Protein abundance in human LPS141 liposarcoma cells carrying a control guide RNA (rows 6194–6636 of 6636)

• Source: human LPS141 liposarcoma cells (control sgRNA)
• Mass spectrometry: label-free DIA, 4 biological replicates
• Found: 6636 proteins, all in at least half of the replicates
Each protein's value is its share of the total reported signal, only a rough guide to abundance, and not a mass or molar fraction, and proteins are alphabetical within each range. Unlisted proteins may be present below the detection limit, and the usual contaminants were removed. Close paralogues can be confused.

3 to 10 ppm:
• ABCD1, ATP-binding cassette sub-family D member 1
• ABHD4, (Lyso)-N-acylphosphatidylethanolamine lipase
• ADCY7, Adenylate cyclase type 7
• ADIPOR1, Adiponectin receptor protein 1
• ALG3, Dol-P-Man:Man(5)GlcNAc(2)-PP-Dol alpha-1,3-mannosyltransferase
• AMBRA1, Activating molecule in BECN1-regulated autophagy protein 1
• AP4B1, AP-4 complex subunit beta-1
• AP5B1, AP-5 complex subunit beta-1
• ARV1, Protein ARV1
• CADM3, Cell adhesion molecule 3
• CAMKK1, Calcium/calmodulin-dependent protein kinase kinase 1
• CD22, B-cell receptor CD22
• CHEK1, Serine/threonine-protein kinase Chk1
• CLEC16A, Protein CLEC16A
• COL22A1, Collagen alpha-1(XXII) chain
• DIP2C, Disco-interacting protein 2 homolog C
• E2F4, Transcription factor E2F4
• EIF2AK3, Eukaryotic translation initiation factor 2-alpha kinase 3
• EPHA4, Ephrin type-A receptor 4
• EXOC6, Exocyst complex component 6
• FBXO6, F-box only protein 6
• FHIP2B, FHF complex subunit HOOK-interacting protein 2B
• FNTB, Protein farnesyltransferase subunit beta
• GALNT4, Polypeptide N-acetylgalactosaminyltransferase 4
• GBP4, Guanylate-binding protein 4
• GCC1, GRIP and coiled-coil domain-containing protein 1
• GFM2, Ribosome-releasing factor 2, mitochondrial
• HCLS1, Hematopoietic lineage cell-specific protein
• HDAC4, Histone deacetylase 4
• HELB, DNA helicase B
• HSPB8, Heat shock protein beta-8
• LIN54, Protein lin-54 homolog
• MALSU1, Mitochondrial assembly of ribosomal large subunit protein 1
• MEX3C, RNA-binding E3 ubiquitin-protein ligase MEX3C
• MINDY2, Ubiquitin carboxyl-terminal hydrolase MINDY-2
• MKRN3, E3 ubiquitin-protein ligase makorin-3
• MUS81, Structure-specific endonuclease subunit MUS81
• NFATC3, Nuclear factor of activated T-cells, cytoplasmic 3
• NR2C2AP, Nuclear receptor 2C2-associated protein
• OSBPL6, Oxysterol-binding protein-related protein 6
• PGPEP1, Pyroglutamyl-peptidase 1
• PHF12, PHD finger protein 12
• PHF2, Lysine-specific demethylase PHF2
• PIBF1, Progesterone-induced-blocking factor 1
• PNPLA8, Calcium-independent phospholipase A2-gamma
• PRDM10, PR domain zinc finger protein 10
• PRKD1, Serine/threonine-protein kinase D1
• SECISBP2, Selenocysteine insertion sequence-binding protein 2
• SLIT3, Slit homolog 3 protein
• TCEAL1, Transcription elongation factor A protein-like 1
• TEX2, Testis-expressed protein 2
• TIAM1, Rho guanine nucleotide exchange factor TIAM1
• TLE4, Transducin-like enhancer protein 4
• TMEM222, Transmembrane protein 222
• TNIK, TRAF2 and NCK-interacting protein kinase
• TRUB2, Pseudouridylate synthase TRUB2, mitochondrial
• TSHZ3, Teashirt homolog 3
• ZBTB17, Zinc finger and BTB domain-containing protein 17
• ZBTB38, Zinc finger and BTB domain-containing protein 38
• ZER1, Protein zer-1 homolog
• ZNF462, Zinc finger protein 462

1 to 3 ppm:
• ABCA1, Phospholipid-transporting ATPase ABCA1
• ABITRAM, Protein Abitram
• ABL2, Tyrosine-protein kinase ABL2
• ABTB1, Ankyrin repeat and BTB/POZ domain-containing protein 1
• ACD, Adrenocortical dysplasia protein homolog
• ACTMAP, Actin maturation protease
• ADCK1, AarF domain-containing protein kinase 1
• AFG1L, AFG1-like ATPase
• AGA, N(4)-(beta-N-acetylglucosaminyl)-L-asparaginase
• AGGF1, Angiogenic factor with G patch and FHA domains 1
• AGPAT3, 1-acyl-sn-glycerol-3-phosphate acyltransferase gamma
• ALDH3B1, Aldehyde dehydrogenase family 3 member B1
• ALG14, UDP-N-acetylglucosamine transferase subunit ALG14
• ALKBH1, Nucleic acid dioxygenase ALKBH1
• ANKS1B/ANKS1A, Ankyrin repeat and sterile alpha motif domain-containing protein 1B
• ANPEP, Aminopeptidase N
• ANXA8/ANXA8L1, Annexin A8
• APBB2, Amyloid beta precursor protein binding family B member 2
• APOBEC3G, DNA dC->dU-editing enzyme APOBEC-3G
• ARHGAP10, Rho GTPase-activating protein 10
• ARID4A, AT-rich interactive domain-containing protein 4A
• ATAD5, ATPase family AAA domain-containing protein 5
• ATF2, Cyclic AMP-dependent transcription factor ATF-2
• ATL1, Atlastin-1
• ATP13A3, Polyamine-transporting ATPase 13A3
• B4GALT4, Beta-1,4-galactosyltransferase 4
• BCORL1, BCL-6 corepressor-like protein 1
• BEND3, BEN domain-containing protein 3
• BICC1, Protein bicaudal C homolog 1
• BLTP3B, Bridge-like lipid transfer protein family member 3B
• BORCS5, BLOC-1-related complex subunit 5
• BRSK1, Serine/threonine-protein kinase BRSK1
• BTBD1, BTB/POZ domain-containing protein 1
• BTN3A2, Butyrophilin subfamily 3 member A2
• C2orf69, Mitochondrial protein C2orf69
• CASP9, Caspase-9
• CBR4, 3-oxoacyl-[acyl-carrier-protein] reductase
• CCM2, Cerebral cavernous malformations 2 protein
• CDC37L1, Hsp90 co-chaperone Cdc37-like 1
• CDCA2, Cell division cycle-associated protein 2
• CDR2, Cerebellar degeneration-related protein 2
• CDYL2, Chromodomain Y-like protein 2
• CENPL, Centromere protein L
• CENPN, Centromere protein N
• CENPT, Centromere protein T
• CEP152, Centrosomal protein of 152 kDa
• CFAP418, Cilia- and flagella-associated protein 418
• CGN, Cingulin
• CHPF, Chondroitin sulfate synthase 2
• CKAP2L, Cytoskeleton-associated protein 2-like
• CLN5, Bis(monoacylglycero)phosphate synthase CLN5
• CNTN1, Contactin-1
• COP1, E3 ubiquitin-protein ligase COP1
• CPNE8, Copine-8
• CUEDC1, CUE domain-containing protein 1
• CYP4A11/CYP4A22, Cytochrome P450 4A11
• DCAF10, DDB1- and CUL4-associated factor 10
• DCAF15, DDB1- and CUL4-associated factor 15
• DCP2, m7GpppN-mRNA hydrolase
• DDX28, Probable ATP-dependent RNA helicase DDX28
• DEGS1, Sphingolipid delta(4)-desaturase DES1
• DGKD, Diacylglycerol kinase delta
• DHRS13, Dehydrogenase/reductase SDR family member 13
• DNAJC15, DnaJ homolog subfamily C member 15
• DOP1B, Protein DOP1B
• DTL, Denticleless protein homolog
• DTX2, Probable E3 ubiquitin-protein ligase DTX2
• EIF4ENIF1, Eukaryotic translation initiation factor 4E transporter
• EMSY, BRCA2-interacting transcriptional repressor EMSY
• EXOC3L4, Exocyst complex component 3-like protein 4
• EYA4, Protein phosphatase EYA4
• FADS3, Fatty acid desaturase 3
• FAM110B, Protein FAM110B
• FAM117B, Protein FAM117B
• FAM83G, Protein FAM83G
• FANCG, Fanconi anemia group G protein
• FASTK, Fas-activated serine/threonine kinase
• FASTKD1, FAST kinase domain-containing protein 1, mitochondrial
• FBXO9, F-box only protein 9
• FERRY3, Ferry endosomal RAB5 effector complex subunit 3
• FMN1, Formin-1
• FOXO1, Forkhead box protein O1
• FRS2, Fibroblast growth factor receptor substrate 2
• FSTL3, Follistatin-related protein 3
• GALT, Galactose-1-phosphate uridylyltransferase
• GAS2L1, GAS2-like protein 1
• GNG5, Guanine nucleotide-binding protein G(I)/G(S)/G(O) subunit gamma-5
• GOLGA6L7, Golgin subfamily A member 6-like protein 7
• GPX7, Glutathione peroxidase 7
• GRAMD4, GRAM domain-containing protein 4
• GSE1, Genetic suppressor element 1
• GTSE1, G2 and S phase-expressed protein 1
• HABP2, Factor VII-activating protease
• HDAC9, Histone deacetylase 9
• HECTD4, Probable E3 ubiquitin-protein ligase HECTD4
• HIVEP2, Transcription factor HIVEP2
• HOXB6, Homeobox protein Hox-B6
• ICE2, Little elongation complex subunit 2
• IL17RA, Interleukin-17 receptor A
• IL1A, Interleukin-1 alpha
• IL6ST, Interleukin-6 receptor subunit beta
• ING3, Inhibitor of growth protein 3
• IRAK2, Interleukin-1 receptor-associated kinase-like 2
• JAM2, Junctional adhesion molecule B
• KEAP1, Kelch-like ECH-associated protein 1
• KIAA0513, Uncharacterized protein KIAA0513
• KIF18A, Kinesin-like protein KIF18A
• KIF5A, Kinesin heavy chain isoform 5A
• KIFC3, Kinesin-like protein KIFC3
• KLHL29, Kelch-like protein 29
• KLHL36, Kelch-like protein 36
• KMT2B, Histone-lysine N-methyltransferase 2B
• KMT2D, Histone-lysine N-methyltransferase 2D
• LAT2, Linker for activation of T-cells family member 2
• LCOR, Ligand-dependent corepressor
• LMF1, Lipase maturation factor 1
• LMTK2, Serine/threonine-protein kinase LMTK2
• LPIN1, Phosphatidate phosphatase LPIN1
• LRP8, Low-density lipoprotein receptor-related protein 8
• MAX, Protein max
• MBD1, Methyl-CpG-binding domain protein 1
• MDM2, E3 ubiquitin-protein ligase Mdm2
• MED31, Mediator of RNA polymerase II transcription subunit 31
• MFSD8, Major facilitator superfamily domain-containing protein 8
• MFSD9, Major facilitator superfamily domain-containing protein 9
• MGAT5, Alpha-1,6-mannosylglycoprotein 6-beta-N-acetylglucosaminyltransferase A
• MKLN1, Muskelin
• MLLT10, Protein AF-10
• MMADHC, Cobalamin trafficking protein CblD
• MPHOSPH8, M-phase phosphoprotein 8
• MPP7, MAGUK p55 subfamily member 7
• MRTFA, Myocardin-related transcription factor A
• MT-ATP6, ATP synthase F(0) complex subunit a
• MTCL2, Microtubule cross-linking factor 2
• MTG2, Mitochondrial ribosome-associated GTPase 2
• NAB1, NGFI-A-binding protein 1
• NADSYN1, Glutamine-dependent NAD(+) synthetase
• NBEAL1, Neurobeachin-like protein 1
• NBEAL2, Neurobeachin-like protein 2
• NCOA4, Nuclear receptor coactivator 4
• NCR3LG1, Natural cytotoxicity triggering receptor 3 ligand 1
• NISCH, Nischarin
• NOPCHAP1, NOP protein chaperone 1
• NRDE2, Nuclear exosome regulator NRDE2
• NTN1, Netrin-1
• OR56A4/OR56A3, Olfactory receptor 56A4
• OSTM1, Osteopetrosis-associated transmembrane protein 1
• PANK3, Pantothenate kinase 3
• PCNT, Pericentrin
• PCNX3, Pecanex-like protein 3
• PECR, Peroxisomal trans-2-enoyl-CoA reductase
• PHKA2, Phosphorylase b kinase regulatory subunit alpha, liver isoform
• PHLDA3, Pleckstrin homology-like domain family A member 3
• PLA2G15, Lysosomal phospholipase A and acyltransferase
• PLEKHA1, Pleckstrin homology domain-containing family A member 1
• PLEKHG1, Pleckstrin homology domain-containing family G member 1
• PLXDC2, Plexin domain-containing protein 2
• PMS1, PMS1 protein homolog 1
• POLL, DNA polymerase lambda
• POLR3H, DNA-directed RNA polymerase III subunit RPC8
• POM121, Nuclear envelope pore membrane protein POM 121
• POMP, Proteasome maturation protein
• PPFIBP2, Liprin-beta-2
• PPIAL4E/PPIAL4C/PPIAL4D/…, Peptidyl-prolyl cis-trans isomerase A-like 4E
• PPP1R13B, Apoptosis-stimulating of p53 protein 1
• PPP1R3D, Protein phosphatase 1 regulatory subunit 3D
• PRICKLE2, Prickle-like protein 2
• PRR5L, Proline-rich protein 5-like
• PRUNE2, Protein prune homolog 2
• PTN, Pleiotrophin
• PTPRE, Receptor-type tyrosine-protein phosphatase epsilon
• PTPRS, Receptor-type tyrosine-protein phosphatase S
• PUS10, tRNA pseudouridine synthase Pus10
• PUS7L, Pseudouridylate synthase PUS7L
• PUSL1, tRNA pseudouridine synthase-like 1
• Q96IR3, Putative uncharacterized protein MGC15705
• QRSL1, Glutamyl-tRNA(Gln) amidotransferase subunit A, mitochondrial
• R3HCC1, R3H and coiled-coil domain-containing protein 1
• R3HCC1L, Coiled-coil domain-containing protein R3HCC1L
• R3HDM1, R3H domain-containing protein 1
• RAB30, Ras-related protein Rab-30
• RAB3IP, Rab-3A-interacting protein
• RAB5IF, GEL complex subunit OPTI
• RBCK1, RanBP-type and C3HC4-type zinc finger-containing protein 1
• RBM15B, Putative RNA-binding protein 15B
• RBM20, RNA-binding protein 20
• RBM47, RNA-binding protein 47
• RCCD1, RCC1 domain-containing protein 1
• RCHY1, RING finger and CHY zinc finger domain-containing protein 1
• RELL1, RELT-like protein 1
• REPIN1, DNA-binding protein REPIN1
• REST, RE1-silencing transcription factor
• RETREG2, Reticulophagy regulator 2
• RFXAP, Regulatory factor X-associated protein
• RGS14, Regulator of G-protein signaling 14
• RGS19, Regulator of G-protein signaling 19
• RHOBTB3, Rho-related BTB domain-containing protein 3
• RIC1, Guanine nucleotide exchange factor subunit RIC1
• RLF, Zinc finger protein Rlf
• RMI1, RecQ-mediated genome instability protein 1
• RNF168, E3 ubiquitin-protein ligase RNF168
• RNF34, E3 ubiquitin-protein ligase RNF34
• RSAD1, Radical S-adenosyl methionine domain-containing protein 1, mitochondrial
• RSPRY1, RING finger and SPRY domain-containing protein 1
• RXRA, Retinoic acid receptor RXR-alpha
• SACS, Sacsin
• SAPCD2, Suppressor APC domain-containing protein 2
• SATB2, DNA-binding protein SATB2
• SCAI, Protein SCAI
• SCUBE3, Signal peptide, CUB and EGF-like domain-containing protein 3
• SECISBP2L, Selenocysteine insertion sequence-binding protein 2-like
• SELENOM, Selenoprotein M
• SEMA4B, Semaphorin-4B
• SEMA6B, Semaphorin-6B
• SEPTIN4, Septin-4
• SETX, Probable helicase senataxin
• SH2B1, SH2B adapter protein 1
• SH2B2, SH2B adapter protein 2
• SH3BP5, SH3 domain-binding protein 5
• SHB, SH2 domain-containing adapter protein B
• SIAE, Sialate O-acetylesterase
• SKA1, SKA complex subunit 1
• SLC17A5, Sialin
• SLC19A2, Thiamine transporter 1
• SLC30A5, Proton-coupled zinc antiporter SLC30A5
• SLC30A6, Zinc transporter 6
• SLC9A7, Sodium/hydrogen exchanger 7
• SMOC1, SPARC-related modular calcium-binding protein 1
• SMYD2, N-lysine methyltransferase SMYD2
• SMYD4, Protein-lysine N-methyltransferase SMYD4
• SNRNP48, U11/U12 small nuclear ribonucleoprotein 48 kDa protein
• SNX14, Sorting nexin-14
• SNX33, Sorting nexin-33
• SP140L, Nuclear body protein SP140-like protein
• SQLE, Squalene monooxygenase
• SS18, Protein SSXT
• SS18L1, Calcium-responsive transactivator
• STC1, Stanniocalcin-1
• STK16, Serine/threonine-protein kinase 16
• STK17B, Serine/threonine-protein kinase 17B
• STK33, Serine/threonine-protein kinase 33
• STON1, Stonin-1
• SUCO, SUN domain-containing ossification factor
• SUPT3H, Transcription initiation protein SPT3 homolog
• SURF1, Surfeit locus protein 1
• TADA2B, Transcriptional adapter 2-beta
• TAF9B, Transcription initiation factor TFIID subunit 9B
• TAOK2, Serine/threonine-protein kinase TAO2
• TASOR2, Protein TASOR 2
• TBC1D20, TBC1 domain family member 20
• TESK2, Dual specificity testis-specific protein kinase 2
• TFAP4, Transcription factor AP-4
• TFPI2, Tissue factor pathway inhibitor 2
• TGFB1, Transforming growth factor beta-1 proprotein
• TGFBRAP1, Transforming growth factor-beta receptor-associated protein 1
• THAP12, 52 kDa repressor of the inhibitor of the protein kinase
• TIAM2, Rho guanine nucleotide exchange factor TIAM2
• TM7SF3, Transmembrane 7 superfamily member 3
• TMEM120B, Transmembrane protein 120B
• TMEM161B, Transmembrane protein 161B
• TMEM175, Endosomal/lysosomal proton channel TMEM175
• TMEM41A, Transmembrane protein 41A
• TOP3B, DNA topoisomerase 3-beta-1
• TPCN1, Two pore channel protein 1
• TRAF3, TNF receptor-associated factor 3
• TRANK1, TPR and ankyrin repeat-containing protein 1
• TRIM24, Transcription intermediary factor 1-alpha
• TRMT11, tRNA (guanine(10)-N(2))-methyltransferase TRMT11
• TRMT13, tRNA:m(4)X modification enzyme TRM13 homolog
• TSR3, 18S rRNA aminocarboxypropyltransferase
• TTC33, Tetratricopeptide repeat protein 33
• TXN2, Thioredoxin, mitochondrial
• TXNL4B, Thioredoxin-like protein 4B
• USP30, Ubiquitin carboxyl-terminal hydrolase 30
• VEPH1, Ventricular zone-expressed PH domain-containing protein homolog 1
• VHL, von Hippel-Lindau disease tumor suppressor
• VSTM2L, V-set and transmembrane domain-containing protein 2-like protein
• WDR59, GATOR2 complex protein WDR59
• WRAP53, Telomerase Cajal body protein 1
• YAF2/RYBP, YY1-associated factor 2
• ZBTB1, Zinc finger and BTB domain-containing protein 1
• ZC3H8, Zinc finger CCCH domain-containing protein 8
• ZFAND5, AN1-type zinc finger protein 5
• ZFHX4, Zinc finger homeobox protein 4
• ZFP2, Zinc finger protein ZFP2
• ZHX3, Zinc fingers and homeoboxes protein 3
• ZNF267, Zinc finger protein 267
• ZNF30/ZFP82/ZFP30, Zinc finger protein 30
• ZNF770, Zinc finger protein 770
• ZNF823/ZNF25/ZNF121/…, Zinc finger protein 823
• ZXDC, Zinc finger protein ZXDC
• ZZEF1, Zinc finger ZZ-type and EF-hand domain-containing protein 1
• ZZZ3, ZZ-type zinc finger-containing protein 3

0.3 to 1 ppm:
• ABCG1, ATP-binding cassette sub-family G member 1
• ABTB3, Ankyrin repeat- and BTB/POZ domain-containing protein 3
• ACP6, Lysophosphatidic acid phosphatase type 6
• AKR1C2, Aldo-keto reductase family 1 member C2
• ANGPTL2, Angiopoietin-related protein 2
• ANKRD11, Ankyrin repeat domain-containing protein 11
• BCL9, B-cell CLL/lymphoma 9 protein
• C1orf43, Protein C1orf43
• CBFA2T2, Protein CBFA2T2
• CDC26, Anaphase-promoting complex subunit CDC26
• CGREF1, Cell growth regulator with EF hand domain protein 1
• CMTM7, CKLF-like MARVEL transmembrane domain-containing protein 7
• COPZ2, Coatomer subunit zeta-2
• COQ10B, Coenzyme Q-binding protein COQ10 homolog B, mitochondrial
• CTSS, Cathepsin S
• DENND1A, DENN domain-containing protein 1A
• DNMT3B/DNMT3A, DNA (cytosine-5)-methyltransferase 3B
• ESCO2, N-acetyltransferase ESCO2
• FAM219B, Protein FAM219B
• FAM241A, Uncharacterized protein FAM241A
• FAP, Prolyl endopeptidase FAP
• FEM1B, Protein fem-1 homolog B
• FOXL1, Forkhead box protein L1
• GALNT3, Polypeptide N-acetylgalactosaminyltransferase 3
• GGNBP2, Gametogenetin-binding protein 2
• GMCL1, Germ cell-less protein-like 1
• GPCPD1, Glycerophosphocholine phosphodiesterase GPCPD1
• HAUS7, HAUS augmin-like complex subunit 7
• HDDC3, Guanosine-3',5'-bis(diphosphate) 3'-pyrophosphohydrolase MESH1
• LAMB3, Laminin subunit beta-3
• LCN2, Neutrophil gelatinase-associated lipocalin
• LTBP1, Latent-transforming growth factor beta-binding protein 1
• MAPK13, Mitogen-activated protein kinase 13
• MGA, MAX gene-associated protein
• MIS18A, Protein Mis18-alpha
• MLX, Max-like protein X
• MSANTD3, Myb/SANT-like DNA-binding domain-containing protein 3
• MTERF3, Transcription termination factor 3, mitochondrial
• MYPN, Myopalladin
• MYRF, Myelin regulatory factor
• NCOA7, Nuclear receptor coactivator 7
• NKAPD1, Uncharacterized protein NKAPD1
• PAIP2, Polyadenylate-binding protein-interacting protein 2
• PAPPA, Pappalysin-1
• PAXX, Protein PAXX
• PCGF3, Polycomb group RING finger protein 3
• PCGF5, Polycomb group RING finger protein 5
• PDPN, Podoplanin
• PHC1, Polyhomeotic-like protein 1
• PKIA, cAMP-dependent protein kinase inhibitor alpha
• PLEKHF1, Pleckstrin homology domain-containing family F member 1
• POLR1H, DNA-directed RNA polymerase I subunit RPA12
• RANGRF, Ran guanine nucleotide release factor
• RECK, Reversion-inducing cysteine-rich protein with Kazal motifs
• RPP25L, Ribonuclease P protein subunit p25-like protein
• SLC39A9, Zinc transporter ZIP9
• SLX4IP, Protein SLX4IP
• SOCS2, Suppressor of cytokine signaling 2
• SPATA33, Spermatogenesis-associated protein 33
• SSNA1, Microtubule nucleation factor SSNA1
• STARD7, StAR-related lipid transfer protein 7, mitochondrial
• TBC1D2, TBC1 domain family member 2A
• TBC1D31, TBC1 domain family member 31
• TCEANC2, Transcription elongation factor A N-terminal and central domain-containing protein 2
• TECPR1, Tectonin beta-propeller repeat-containing protein 1
• TENT2, Poly(A) RNA polymerase GLD2
• TIMM10B, Mitochondrial import inner membrane translocase subunit Tim10 B
• TMCO4, Transmembrane and coiled-coil domain-containing protein 4
• TMEM131L, Transmembrane protein 131-like
• TNFRSF12A, Tumor necrosis factor receptor superfamily member 12A
• TNFRSF1A, Tumor necrosis factor receptor superfamily member 1A
• TNRC6C, Trinucleotide repeat-containing gene 6C protein
• TTC39C, Tetratricopeptide repeat protein 39C
• UBE2G1, Ubiquitin-conjugating enzyme E2 G1
• USP54, Ubiquitin carboxyl-terminal hydrolase 54
• ZFYVE26, Zinc finger FYVE domain-containing protein 26
• ZNF35/ZNF25/ZNF569/…, Zinc finger protein 35
• ZNF791, Zinc finger protein 791
• ZNF800, Zinc finger protein 800

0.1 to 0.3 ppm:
• CCDC82, Coiled-coil domain-containing protein 82
• DHDDS, Dehydrodolichyl diphosphate synthase complex subunit DHDDS
• DUSP5, Dual specificity protein phosphatase 5
• FAM107A, Actin-associated protein FAM107A
• LRRC45, Leucine-rich repeat-containing protein 45
• NOS1AP, Carboxyl-terminal PDZ ligand of neuronal nitric oxide synthase protein
• POT1, Protection of telomeres protein 1
• PYGM, Glycogen phosphorylase, muscle form
• S100A9, Protein S100-A9

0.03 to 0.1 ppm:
• PRXL2C, Peroxiredoxin-like 2C